## EMIHUDRAFT_467805 – Uncharacterized protein, Emiliania huxleyi

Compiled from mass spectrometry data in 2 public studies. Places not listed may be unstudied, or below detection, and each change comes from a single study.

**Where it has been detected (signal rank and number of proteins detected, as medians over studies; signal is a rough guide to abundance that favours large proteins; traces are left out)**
- cultured cells: #530 of 2300 (2 studies, 440 to 620)

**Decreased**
- 100 nM HHQ vs DMSO control, in Emiliania huxleyi cultures: 2.2× (n=4)
- 100 ng/ml HHQ vs DMSO vehicle control, in axenic Emiliania huxleyi CCMP2090 cultures: 3.2× (n=4)